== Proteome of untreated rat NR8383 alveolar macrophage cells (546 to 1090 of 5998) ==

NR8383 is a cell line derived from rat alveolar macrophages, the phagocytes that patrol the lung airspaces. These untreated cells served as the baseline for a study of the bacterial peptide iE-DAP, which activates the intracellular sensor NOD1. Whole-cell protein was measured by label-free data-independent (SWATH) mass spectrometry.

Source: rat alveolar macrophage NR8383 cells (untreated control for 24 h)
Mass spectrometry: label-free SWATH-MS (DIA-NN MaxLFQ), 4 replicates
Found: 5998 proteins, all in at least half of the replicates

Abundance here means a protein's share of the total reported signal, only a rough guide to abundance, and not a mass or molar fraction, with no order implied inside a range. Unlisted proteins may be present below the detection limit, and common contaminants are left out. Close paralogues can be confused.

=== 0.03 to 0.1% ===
gene,description
Abr,Active breakpoint cluster region-related protein
Acadm,"Medium-chain specific acyl-CoA dehydrogenase, mitochondrial"
Acly,ATP-citrate synthase
Actn1,Alpha-actinin-1
Adss,Adenylosuccinate synthetase isozyme 2
Alcam,CD166 antigen
Ap2m1,AP-2 complex subunit mu
Arcn1,Coatomer subunit delta
Atp5mf,"ATP synthase F(0) complex subunit f, mitochondrial"
Bcat2,"Branched-chain-amino-acid aminotransferase, mitochondrial"
Cbr3,Carbonyl reductase [NADPH] 3
Chchd3,Coiled-coil-helix-coiled-coil-helix domain containing 3
Clip1,CAP-Gly domain-containing linker protein 1
Clta,Clathrin light chain A
Copa,Coatomer subunit alpha
Copb2,Coatomer subunit beta'
Coro7,Coronin-7
Creg1,Cellular repressor of E1A-stimulated genes 1
Dab2,Disabled homolog 2
Dars1,"Aspartate--tRNA ligase, cytoplasmic"
Dctn2,Dynactin subunit 2
Ddost,Dolichyl-diphosphooligosaccharide--protein glycosyltransferase 48 kDa subunit
Ddx3x,RNA helicase
Eif2s2,Eukaryotic translation initiation factor 2 subunit beta
Eif3g,Eukaryotic translation initiation factor 3 subunit G
Eif4e,Eukaryotic translation initiation factor 4E
Eif4g1,"Eukaryotic translation initiation factor 4 gamma, 1"
Eif6,Eukaryotic translation initiation factor 6
Erp29,Endoplasmic reticulum resident protein 29
Erp44,Endoplasmic reticulum resident protein 44
Esyt1,Extended synaptotagmin-1
Farsb,Phenylalanine--tRNA ligase beta subunit
Fh,"Fumarate hydratase, mitochondrial"
Glrx3,Glutaredoxin-3
Has1,Hyaluronan synthase 1
Hck,Tyrosine-protein kinase HCK
Hk2,Hexokinase-2
Hmox1,Heme oxygenase 1
Hnrnph1,Heterogeneous nuclear ribonucleoprotein H
Hnrnpul2,Heterogeneous nuclear ribonucleoprotein U-like 2
Hpcal1,Hippocalcin-like protein 1
Hsd17b10,3-hydroxyacyl-CoA dehydrogenase type-2
Htt,Huntingtin
Itgax,Integrin subunit alpha X
Lipa,Lysosomal acid lipase/cholesteryl ester hydrolase
Lonp1,"Lon protease homolog, mitochondrial"
Lpcat3,Lysophospholipid acyltransferase 5
Lpl,Lipoprotein lipase
Map2k1,Dual specificity mitogen-activated protein kinase kinase 1
Mt-co2,Cytochrome c oxidase subunit 2
Naga,Alpha-N-acetylgalactosaminidase
Nagk,N-acetyl-D-glucosamine kinase
Nans,N-acetylneuraminate synthase
Nap1l1,Nucleosome assembly protein 1-like 1
Ndufa4,"NDUFA4, mitochondrial complex associated"
Nploc4,Nuclear protein localization protein 4 homolog
Oxct1,"Succinyl-CoA:3-ketoacid coenzyme A transferase 1, mitochondrial"
P16391,"RT1 class I histocompatibility antigen, AA alpha chain"
Pafah1b2,Platelet-activating factor acetylhydrolase IB subunit alpha2
Pdha1,"Pyruvate dehydrogenase E1 component subunit alpha, somatic form, mitochondrial"
Pdhb,"Pyruvate dehydrogenase E1 component subunit beta, mitochondrial"
Pdlim1,PDZ and LIM domain protein 1
Pfkp,"ATP-dependent 6-phosphofructokinase, platelet type"
Pgrmc1,Membrane-associated progesterone receptor component 1
Ppp1r12a,Protein phosphatase 1 regulatory subunit 12A
Prkar2b,cAMP-dependent protein kinase type II-beta regulatory subunit
Psmb9,Proteasome subunit beta type-9
Psmc2,26S proteasome regulatory subunit 7
Psmc3,26S proteasome regulatory subunit 6A
Psmc4,26S proteasome regulatory subunit 6B
Psmc6,"Proteasome 26S subunit, ATPase 6"
Psmd2,26S proteasome non-ATPase regulatory subunit 2
Psmd3,"Proteasome 26S subunit, non-ATPase 3"
Purb,Transcriptional regulator protein Pur-beta
Rab2a,Ras-related protein Rab-2A
Rpl19,Large ribosomal subunit protein eL19
RT1-A1,"RT1 class Ia, locus A1"
Sdha,"Succinate dehydrogenase [ubiquinone] flavoprotein subunit, mitochondrial"
Sec31a,Protein transport protein Sec31A
Sh3bgrl3,SH3 domain-binding glutamic acid-rich-like protein 3
Snrpb,Small nuclear ribonucleoprotein-associated protein B
Snu13,NHP2-like protein 1
Snx1,Sorting nexin-1
Snx2,Sorting nexin-2
Srsf7,Serine and arginine rich splicing factor 7
Tmed9,Transmembrane emp24 domain-containing protein 9
Trim28,Transcription intermediary factor 1-beta
Txnl1,Thioredoxin-like protein 1
U2af2,Splicing factor U2AF subunit
Ufm1,Ubiquitin-fold modifier 1
Xpnpep1,Xaa-Pro aminopeptidase 1
Zyx,Zyxin

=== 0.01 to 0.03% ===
symbol,protein name
AABR07009572.1,Ras-related protein Rab-5C-like
AABR07025010.1,"Glyceraldehyde-3-phosphate dehydrogenase, pseudogene 2"
AABR07062753.1,Proteasome activator PA28 N-terminal domain-containing protein
Abce1,ATP binding cassette subfamily E member 1
Abi1,Abl interactor 1
Abracl,Costars family protein ABRACL
Acaa1a,"3-ketoacyl-CoA thiolase A, peroxisomal"
Acaa2,"3-ketoacyl-CoA thiolase, mitochondrial"
Acaca,Acetyl-CoA carboxylase 1
Acads,"Short-chain specific acyl-CoA dehydrogenase, mitochondrial"
Acot9,Acyl-CoA thioesterase 9
Acp2,Lysosomal acid phosphatase
Acsl5,Long-chain-fatty-acid--CoA ligase 5
Adh5,Alcohol dehydrogenase class-3
Adprh,ADP-ribosylhydrolase ARH1
Adrm1,Proteasomal ubiquitin receptor ADRM1
Ahcyl1,S-adenosylhomocysteine hydrolase-like protein 1
Ahsa1,Activator of Hsp90 ATPase activity 1
Aifm1,"Apoptosis-inducing factor 1, mitochondrial"
Ak3,"GTP:AMP phosphotransferase AK3, mitochondrial"
Aldh16a1,Aldehyde dehydrogenase family 16 member A1
Aldh18a1,Delta-1-pyrroline-5-carboxylate synthase
Aldh3a2,Aldehyde dehydrogenase family 3 member A2
Aldh6a1,"Methylmalonate-semialdehyde/malonate-semialdehyde dehydrogenase [acylating], mitochondrial"
Alox5,Polyunsaturated fatty acid 5-lipoxygenase
Amdhd2,N-acetylglucosamine-6-phosphate deacetylase
Ano6,Anoctamin
Anp32a,Acidic leucine-rich nuclear phosphoprotein 32 family member A
Anxa3,Annexin A3
Ap1m1,AP-1 complex subunit mu-1
Ap2a2,AP-2 complex subunit alpha-2
Ap2b1,AP-2 complex subunit beta
Ap2s1,AP-2 complex subunit sigma
Ap3b1,AP-3 complex subunit beta
Apbb1ip,Amyloid beta precursor protein binding family B member 1 interacting protein
Apeh,Acylamino-acid-releasing enzyme
Apex1,DNA repair nuclease/redox regulator APEX1
Api5,Apoptosis inhibitor 5
Apobr,Apolipoprotein B receptor
Arf1,ADP-ribosylation factor 1
Arhgap45,Rho GTPase activating protein 45
Arhgap9,Rho GTPase activating protein 9
Arhgef1,Rho guanine nucleotide exchange factor 1
Arhgef6,Rho guanine nucleotide exchange factor 6
Arhgef7,Rho guanine nucleotide exchange factor 7
Asah1,Acid ceramidase
Aspa,Aspartoacylase
Atg7,Ubiquitin-like modifier-activating enzyme ATG7
Atl3,Atlastin-3
Atp1b3,Sodium/potassium-transporting ATPase subunit beta-3
Atp2a2,Sarcoplasmic/endoplasmic reticulum calcium ATPase 2
Atp5mg,"ATP synthase F(0) complex subunit g, mitochondrial"
Atp6v0a1,V-type proton ATPase 116 kDa subunit a 1
Atp6v1f,V-type proton ATPase subunit F
Bcas3,"BCAS3, microtubule associated cell migration factor"
Bcat1,"Branched-chain-amino-acid aminotransferase, cytosolic"
Bche,Carboxylic ester hydrolase
Btf3,Transcription factor BTF3
Bzw1,eIF5-mimic protein 2
Cacybp,Calcyclin-binding protein
Cad,CAD protein
Camk1,Calcium/calmodulin-dependent protein kinase type 1
Camk2d,Calcium/calmodulin-dependent protein kinase type II subunit delta
Cand1,Cullin-associated NEDD8-dissociated protein 1
Cars1,cysteine--tRNA ligase
Casp1,Caspase-1
Cd2ap,CD2-associated protein
Cert1,Ceramide transfer protein
Cisd2,CDGSH iron-sulfur domain-containing protein 2
Clip2,CAP-Gly domain-containing linker protein 2
Cnbp,CCHC-type zinc finger nucleic acid binding protein
Cnn2,Calponin
Commd4,COMM domain containing 4
Copb1,Coatomer subunit beta
Copg1,Coatomer subunit gamma-1
Coro1a,Coronin-1A
Cox6c2,Cytochrome c oxidase subunit 6C-2
Cpped1,Serine/threonine-protein phosphatase CPPED1
Cpsf2,Cleavage and polyadenylation specificity factor subunit 2
Cpsf4,Cleavage and polyadenylation specificity factor subunit 4
Cse1l,Exportin-2
Ctbp2,C-terminal-binding protein 2
Ctsa,Carboxypeptidase
Ctsh,Pro-cathepsin H
Cul4b,Cullin 4B
Cyba,Cytochrome b-245 light chain
Cyc1,Cytochrome c-1
Cycs,"Cytochrome c, somatic"
Cyfip1,Cytoplasmic FMR1-interacting protein
Ddb1,DNA damage-binding protein 1
Ddt,D-dopachrome decarboxylase
Ddx17,DEAD box helicase 17
Ddx23,RNA helicase
Ddx39a,ATP-dependent RNA helicase DDX39A
Dera,deoxyribose-phosphate aldolase
Dhfr,Dihydrofolate reductase
Dhx15,RNA helicase
Dhx9,RNA helicase
Diaph1,Protein diaphanous homolog 1
Dnajc13,DnaJ heat shock protein family (Hsp40) member C13
Dnm3,Dynamin-3
Dnpep,Aspartyl aminopeptidase
Dock8,Dedicator of cytokinesis 8
Dok3,Docking protein 3
Dync1i2,Cytoplasmic dynein 1 intermediate chain 2
Dync1li1,Cytoplasmic dynein 1 light intermediate chain 1
Eif3a,Eukaryotic translation initiation factor 3 subunit A
Eif3b,Eukaryotic translation initiation factor 3 subunit B
Eif3c,Eukaryotic translation initiation factor 3 subunit C
Eif3d,Eukaryotic translation initiation factor 3 subunit D
Eif3e,Eukaryotic translation initiation factor 3 subunit E
Eif3f,Eukaryotic translation initiation factor 3 subunit F
Eif3h,Eukaryotic translation initiation factor 3 subunit H
Eif3i,Eukaryotic translation initiation factor 3 subunit I
Eif3k,Eukaryotic translation initiation factor 3 subunit K
Eif3l,Eukaryotic translation initiation factor 3 subunit L
Eif4g2,"Eukaryotic translation initiation factor 4, gamma 2"
Eif5,Eukaryotic translation initiation factor 5
Eif5b,Eukaryotic translation initiation factor 5B
Elavl1,ELAV-like protein 1
Elmo2,Engulfment and cell motility 2
Eloc,Elongin-C
Emd,Emerin
Eml2,Echinoderm microtubule-associated protein-like 2
ENSRNOG00000067007,UBC core domain-containing protein
ENSRNOG00000067246,RRM domain-containing protein
Ero1a,ERO1-like protein alpha
Esyt2,Extended synaptotagmin 2
Etf1,Eukaryotic peptide chain release factor subunit 1
Ethe1,"ETHE1, persulfide dioxygenase"
Ewsr1,EWS RNA-binding protein 1
F11r,Junctional adhesion molecule A
Fah,Fumarylacetoacetase
Farsa,Phenylalanine--tRNA ligase alpha subunit
Fdps,Farnesyl pyrophosphate synthase
Fen1,Flap endonuclease 1
Fkbp4,Peptidyl-prolyl cis-trans isomerase FKBP4
Fkbp5,peptidylprolyl isomerase
Flii,"FLII, actin remodeling protein"
Flnc,Filamin-C
Flot1,Flotillin-1
Flot2,Flotillin-2
Frrs1,Ferric-chelate reductase 1
Fxr1,RNA-binding protein FXR1
G3bp1,G3BP stress granule assembly factor 1
Gaa,Lysosomal alpha-glucosidase
Gak,Cyclin-G-associated kinase
Gart,Trifunctional purine biosynthetic protein adenosine-3
Gclc,Glutamate--cysteine ligase catalytic subunit
Gdi1,Rab GDP dissociation inhibitor alpha
Get3,ATPase Get3
Gfus,GDP-L-fucose synthase
Gga2,"Golgi associated, gamma adaptin ear containing, ARF binding protein 2"
Gga3,ADP-ribosylation factor-binding protein GGA3
Gls,"Glutaminase kidney isoform, mitochondrial"
Gnai3,Guanine nucleotide-binding protein G(i) subunit alpha-3
Gnpda1,Glucosamine-6-phosphate isomerase
Gns,N-acetylglucosamine-6-sulfatase
Gphn,Gephyrin
Gpx1,Glutathione peroxidase 1
Grb2,Growth factor receptor-bound protein 2
Gspt1,G1 to S phase transition 1
Gss,Glutathione synthetase
Gusb,Beta-glucuronidase
Gyg1,Glycogenin-1
H1f2,"H1.2 linker histone, cluster member"
Hadh,"Hydroxyacyl-coenzyme A dehydrogenase, mitochondrial"
Hagh,"Hydroxyacylglutathione hydrolase, mitochondrial"
Hars1,"Histidine--tRNA ligase, cytoplasmic"
Hdac1,Histone deacetylase 1
Hdlbp,Vigilin
Hmgb1,High mobility group protein B1
Hmgcl,"Hydroxymethylglutaryl-CoA lyase, mitochondrial"
Hnrnpa0,Heterogeneous nuclear ribonucleoprotein A0
Hnrnpul1,Heterogeneous nuclear ribonucleoprotein U-like 1
Hp1bp3,Heterochromatin protein 1-binding protein 3
Hsd11b1,11-beta-hydroxysteroid dehydrogenase 1
Hsd17b11,Estradiol 17-beta-dehydrogenase 11
Hsd17b12,Very-long-chain 3-oxoacyl-CoA reductase
Hsd17b4,Peroxisomal multifunctional enzyme type 2
Hsph1,Heat shock protein 105 kDa
Htatip2,Protein HTATIP2
Hvcn1,Voltage-gated hydrogen channel 1
Hyou1,Hypoxia up-regulated protein 1
Iars1,isoleucine--tRNA ligase
Icam1,Intercellular adhesion molecule 1
Ide,Insulin-degrading enzyme
Ifih1,RNA helicase
Ilf3,Interleukin enhancer-binding factor 3
Impa1,Inositol monophosphatase 1
Impdh2,Inosine-5'-monophosphate dehydrogenase 2
Inpp5d,"Phosphatidylinositol 3,4,5-trisphosphate 5-phosphatase 1"
Ipo5,Importin 5
Ipo7,Importin 7
Ist1,IST1 homolog
Itgb1,Integrin beta-1
Ivd,"Isovaleryl-CoA dehydrogenase, mitochondrial"
Khsrp,Far upstream element-binding protein 2
Lamtor3,Ragulator complex protein LAMTOR3
Larp7,La-related protein 7
Lars1,leucine--tRNA ligase
Lima1,LIM domain and actin-binding protein 1
Lman2,"Lectin, mannose-binding 2"
Lnpep,Leucyl-cystinyl aminopeptidase
Lpcat2,Lysophosphatidylcholine acyltransferase 2
Lrp1,Prolow-density lipoprotein receptor-related protein 1
Lrpprc,"Leucine-rich PPR motif-containing protein, mitochondrial"
Lsm8,U6 snRNA-associated Sm-like protein LSm8
Lsp1,Lymphocyte-specific protein 1
Lypla1,Acyl-protein thioesterase 1
Magoh,Protein mago nashi homolog
Map1s,Microtubule-associated protein 1S
Map3k5,mitogen-activated protein kinase kinase kinase
Mapk1,Mitogen-activated protein kinase 1
Mapk14,Mitogen-activated protein kinase 14
Mars1,"Methionine--tRNA ligase, cytoplasmic"
Mat2a,S-adenosylmethionine synthase isoform type-2
Mcm7,DNA replication licensing factor MCM7
Mepce,RNA methyltransferase
Mfsd1,Major facilitator superfamily domain containing 1
Mgst2,Microsomal glutathione S-transferase 2
Micos13,MICOS complex subunit MIC13
Mlec,Malectin
Mob1a,MOB kinase activator 1A
Mogs,Mannosyl-oligosaccharide glucosidase
Mpst,3-mercaptopyruvate sulfurtransferase
Mta2,"Metastasis associated 1 family, member 2"
Mtarc2,Mitochondrial amidoxime reducing component 2
Mtch2,Mitochondrial carrier 2
Mtdh,Protein LYRIC
Mthfd1,"C-1-tetrahydrofolate synthase, cytoplasmic"
Myl6,Myosin light polypeptide 6
Myo1e,Unconventional myosin-Ie
Myo6,Unconventional myosin-VI
Naa15,"N(alpha)-acetyltransferase 15, NatA auxiliary subunit"
Naca,Nascent polypeptide associated complex subunit alpha
Nadk,NAD(+) kinase
Nap1l4,Nucleosome assembly protein 1-like 4
Nars1,asparagine--tRNA ligase
Ncf4,Neutrophil cytosolic factor 4
Ncstn,Nicastrin
Ndufb11,"NADH dehydrogenase [ubiquinone] 1 beta subcomplex subunit 11, mitochondrial"
Nek9,NIMA-related kinase 9
Niban2,Protein Niban 2
Nit2,Omega-amidase NIT2
Nmt1,Glycylpeptide N-tetradecanoyltransferase 1
Nnt,proton-translocating NAD(P)(+) transhydrogenase
Nop56,NOP56 ribonucleoprotein
Nop58,Nucleolar protein 58
Nqo1,NAD(P)H dehydrogenase [quinone] 1
Nras,GTPase NRas
Nsf,Vesicle-fusing ATPase
Nsfl1c,NSFL1 cofactor p47
Nt5c2,Cytosolic purine 5'-nucleotidase
Nt5e,5'-nucleotidase
Nudt5,ADP-sugar pyrophosphatase
Ogdh,2-oxoglutarate dehydrogenase complex component E1
Ola1,Obg-like ATPase 1
Otub1,Ubiquitin thioesterase OTUB1
Oxsm,"3-oxoacyl-[acyl-carrier-protein] synthase, mitochondrial"
P56571,"ES1 protein homolog, mitochondrial"
Pacsin2,Protein kinase C and casein kinase substrate in neurons 2 protein
Pafah1b1,Platelet-activating factor acetylhydrolase IB subunit alpha
Paics,Bifunctional phosphoribosylaminoimidazole carboxylase/phosphoribosylaminoimidazole succinocarboxamide synthetase
Parp3,"Poly (ADP-ribose) polymerase family, member 3"
Pbdc1,Polysaccharide biosynthesis domain containing 1
Pc,"Pyruvate carboxylase, mitochondrial"
Pck2,phosphoenolpyruvate carboxykinase (GTP)
Pcmt1,Protein-L-isoaspartate(D-aspartate) O-methyltransferase
Pcyt1a,Choline-phosphate cytidylyltransferase A
Pdhx,Dihydrolipoamide acetyltransferase component of pyruvate dehydrogenase complex
Pdlim2,PDZ and LIM domain protein 2
Pgm2,"phosphoglucomutase (alpha-D-glucose-1,6-bisphosphate-dependent)"
Pgp,Glycerol-3-phosphate phosphatase
Phgdh,D-3-phosphoglycerate dehydrogenase
Phyhd1,Phytanoyl-CoA dioxygenase domain-containing protein 1
Picalm,Phosphatidylinositol-binding clathrin assembly protein
Pik3ap1,Phosphoinositide-3-kinase adaptor protein 1
Pkn1,Serine/threonine-protein kinase N1
Pla2g7,Platelet-activating factor acetylhydrolase
Plaa,Phospholipase A-2-activating protein
Plod3,Multifunctional procollagen lysine hydroxylase and glycosyltransferase LH3
Plxnb2,Plexin B2
Pmm2,Phosphomannomutase
Pon2,Serum paraoxonase/arylesterase 2
Por,NADPH--cytochrome P450 reductase
Ppa1,inorganic diphosphatase
Ppp1ca,Serine/threonine-protein phosphatase PP1-alpha catalytic subunit
Ppp2cb,Serine/threonine-protein phosphatase 2A catalytic subunit beta isoform
Ppp2r1b,Serine/threonine-protein phosphatase 2A 65 kDa regulatory subunit A beta isoform
Ppp6c,Serine/threonine-protein phosphatase 6 catalytic subunit
Ppt1,Palmitoyl-protein thioesterase 1
Prcp,Prolylcarboxypeptidase
Prep,Prolyl endopeptidase
Prkacb,cAMP-dependent protein kinase catalytic subunit beta
Prkcd,Protein kinase C delta type
Prkcsh,Protein kinase C substrate 80K-H
Prmt1,Protein arginine N-methyltransferase 1
Prpf8,Pre-mRNA processing factor 8
Prps2,Ribose-phosphate pyrophosphokinase 2
Psat1,Phosphoserine aminotransferase
Psmb10,Proteasome subunit beta type-10
Psmb3,Proteasome subunit beta type-3
Psmb6,Proteasome subunit beta type-6
Psmb8,Proteasome subunit beta type-8
Psmd1,26S proteasome non-ATPase regulatory subunit 1
Psmd12,"Proteasome (Prosome, macropain) 26S subunit, non-ATPase, 12"
Psmd14,"Proteasome (Prosome, macropain) 26S subunit, non-ATPase, 14"
Psmd4,26S proteasome non-ATPase regulatory subunit 4
Psmd6,"Proteasome 26S subunit, non-ATPase 6"
Psmd7,"Proteasome 26S subunit, non-ATPase 7"
Psmd8,26S proteasome non-ATPase regulatory subunit 8
Pstpip1,Proline-serine-threonine phosphatase-interacting protein 1
Ptbp3,Polypyrimidine tract-binding protein 3
Ptpn12,Tyrosine-protein phosphatase non-receptor type 12
Q5U2Q3,Ester hydrolase C11orf54 homolog
Qars1,Glutamine--tRNA ligase
Qdpr,Dihydropteridine reductase
Rab10,Ras-related protein Rab-10
Rab11b,Ras-related protein Rab-11B
Rab18,Ras-related protein Rab-18
Rab5b,"RAB5B, member RAS oncogene family"
Rab8a,Ras-related protein Rab-8A
Rala,Ras-related protein Ral-A
Ralb,Ras-related protein Ral-B
Raly,RALY heterogeneous nuclear ribonucleoprotein
Ranbp2,RAN binding protein 2
Rangap1,RAN GTPase activating protein 1
Rap2b,Ras-related protein Rap-2b
Rbm14,RNA binding motif protein 14
Rbmx,"RNA-binding motif protein, X chromosome"
Rcc1,Regulator of chromosome condensation 1
Rcc2,Regulator of chromosome condensation 2
Renbp,N-acylglucosamine 2-epimerase
Rexo2,"Oligoribonuclease, mitochondrial"
RGD1561730,Similar to paired immunoglobin-like type 2 receptor beta
Ric1,Protein RIC1 homolog
Ripk2,Receptor-interacting serine/threonine-protein kinase 2
Ripk3,Receptor-interacting serine/threonine-protein kinase 3
Rlc-a,Myosin regulatory light chain RLC-A
Rpe,Ribulose-phosphate 3-epimerase
Rpia,ribose-5-phosphate isomerase
Rpl13,Large ribosomal subunit protein eL13
Rpl27,Large ribosomal subunit protein eL27
Rpl31,Large ribosomal subunit protein eL31
Rplp2,Large ribosomal subunit protein P2
Rpn2,Dolichyl-diphosphooligosaccharide--protein glycosyltransferase subunit 2
Rps10,Small ribosomal subunit protein eS10
Rps17,Small ribosomal subunit protein eS17
Rps19,Small ribosomal subunit protein eS19
Rps21,Small ribosomal subunit protein eS21
Rragc,Ras-related GTP-binding protein
Rras,Ras-related protein R-Ras
Rsl1d1,Ribosomal L1 domain-containing protein 1
Rsu1,Ras suppressor protein 1
RT1-CE16,"RT1 class I, locus CE16"
Rufy1,RUN and FYVE domain containing 1
Rufy3,Protein RUFY3
Ruvbl1,RuvB-like 1
Ruvbl2,RuvB-like helicase
Sacm1l,Phosphatidylinositol-3-phosphatase SAC1
Sae1,SUMO-activating enzyme subunit 1
Safb,Scaffold attachment factor B1
Samm50,Sorting and assembly machinery component 50 homolog
Scp2,Sterol carrier protein 2
Sdf2l1,Stromal cell-derived factor 2-like 1
Sdhb,"Succinate dehydrogenase [ubiquinone] iron-sulfur subunit, mitochondrial"
Sec23b,Protein transport protein SEC23
Sec61b,Protein transport protein Sec61 subunit beta
Septin11,Septin-11
Septin7,Septin-7
Sf3b2,"Splicing factor 3b, subunit 2"
Sf3b3,"Splicing factor 3b, subunit 3"
Sh3pxd2b,SH3 and PX domains 2B
Siglec1,Sialic acid binding Ig like lectin 1
Sin3a,SIN3 transcription regulator family member A
Slc11a1,Natural resistance-associated macrophage protein 1
Slc25a11,Mitochondrial 2-oxoglutarate/malate carrier protein
Slc25a12,"Electrogenic aspartate/glutamate antiporter SLC25A12, mitochondrial"
Slc3a2,Amino acid transporter heavy chain SLC3A2
Slk,STE20-like serine/threonine-protein kinase
Smarcc2,"SWI/SNF related, matrix associated, actin dependent regulator of chromatin, subfamily c, member 2"
Snrnp70,U1 small nuclear ribonucleoprotein 70 kDa
Snrpa,U1 small nuclear ribonucleoprotein A
Snrpd1,Small nuclear ribonucleoprotein Sm D1
Snrpd3,Small nuclear ribonucleoprotein Sm D3
Snrpf,Sm protein F
Snx12,PX domain-containing protein
Snx6,Sorting nexin
Soat1,Sterol O-acyltransferase 1
Spcs1,Signal peptidase complex subunit 1
Spcs3,Signal peptidase complex subunit 3
Spsb2,SPRY domain-containing SOCS box protein 2
Sqor,Sulfide quinone oxidoreductase
Srrt,Arsenite-resistance protein 2
Srsf1,Serine/arginine-rich splicing factor 1
Srsf2,Serine/arginine-rich splicing factor 2
Ssb,Lupus La protein homolog
Ssr4,Translocon-associated protein subunit delta
Stap2,Signal transducing adaptor family member 2
Stat1,Signal transducer and activator of transcription
Stat3,Signal transducer and activator of transcription 3
Stat5b,Signal transducer and activator of transcription 5B
Stk10,Serine/threonine-protein kinase 10
Stoml2,"Stomatin-like protein 2, mitochondrial"
Strap,Serine-threonine kinase receptor-associated protein
Stx7,Syntaxin-7
Sub1,Activated RNA polymerase II transcriptional coactivator p15
Sucla2,Succinate--CoA ligase
Sugt1,Protein SGT1 homolog
Syk,Tyrosine-protein kinase SYK
Sypl1,Synaptophysin-like 1
Taf1,Transcription initiation factor TFIID subunit
Tbck,TBC1 domain containing kinase
Tcea1,Transcription elongation factor A protein 1
Tcirg1,V-type proton ATPase subunit a
Tfg,Trafficking from ER to golgi regulator
Timm50,Mitochondrial import inner membrane translocase subunit TIM50
Tmco1,Calcium load-activated calcium channel
Tmed10,Transmembrane emp24 domain-containing protein 10
Tmem109,Voltage-gated monoatomic cation channel TMEM109
Tmem43,Transmembrane protein 43
Tmod3,Tropomodulin 3
Tmpo,"Lamina-associated polypeptide 2, isoform beta"
Tmx1,Thioredoxin-related transmembrane protein 1
Top1,DNA topoisomerase 1
Tor1aip1,Torsin-1A-interacting protein 1
Tpmt,Thiopurine S-methyltransferase
Tra2b,Transformer-2 protein homolog beta
Tubb6,Tubulin beta chain
Twf1,Twinfilin-1
Twf2,Twinfilin actin-binding protein 2
Uba2,SUMO-activating enzyme subunit 2
Uba5,Ubiquitin-like modifier-activating enzyme 5
Ube2l3,Ube2l3 protein
Ube2m,Ubiquitin-conjugating enzyme E2M
Ube2z,Ubiquitin-conjugating enzyme E2 Z
Upf1,"UPF1, RNA helicase and ATPase"
Uqcrc1,"Cytochrome b-c1 complex subunit 1, mitochondrial"
Uqcrc2,"Cytochrome b-c1 complex subunit 2, mitochondrial"
Uso1,General vesicular transport factor p115
Usp14,Ubiquitin carboxyl-terminal hydrolase
Vac14,Protein VAC14 homolog
Vars1,Valine--tRNA ligase
Vcl,Vinculin
Vnn1,Vanin 1
Vps26a,Vacuolar protein sorting-associated protein 26A
Vps35l,VPS35 endosomal protein-sorting factor-like
Vps4a,Vacuolar protein sorting-associated protein 4A
Vsig4,V-set and immunoglobulin domain containing 4
Wasf2,Wiskott-Aldrich syndrome protein family member
Wbp2,WW domain-binding protein 2
Xpo1,Exportin-1